== Staphylococcus aureus miaA tRNA dimethylallyltransferase ==

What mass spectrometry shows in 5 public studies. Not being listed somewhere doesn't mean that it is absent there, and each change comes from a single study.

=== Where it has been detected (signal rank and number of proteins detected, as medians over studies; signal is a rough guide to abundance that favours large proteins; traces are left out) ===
• cultured cells; rank 1000 of 1900 (2 studies, 1000 to 1100)

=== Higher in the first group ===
• Staphylococcus aureus USA300 JE2 strains grown in Mueller-Hinton broth | monensin-resistant mutant 3 vs susceptible parent strain | 1.3× (n=2)
• Staphylococcus aureus NCTC 8325 cultures in exponential growth phase | 3.13 µM I16 vs DMSO, exponential phase | 1.5× (n=3)

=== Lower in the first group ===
• S. aureus Newman cultured in TSB | crizotinib (0.5x MIC, 1 h) vs untreated | 1.5× (n=3)
• S. aureus Newman cultured in TSB | crizotinib (0.5x MIC, 2 h) vs untreated | 2× (n=3)
• Staphylococcus aureus USA300 Lac (JE2) cells | 6 µM L15 (5 h) vs DMSO | 2.1× (n=4)
• cells of Staphylococcus aureus USA300 LAC grown in TSB | 16 h vs 3 h of growth | 1.6× (n=4)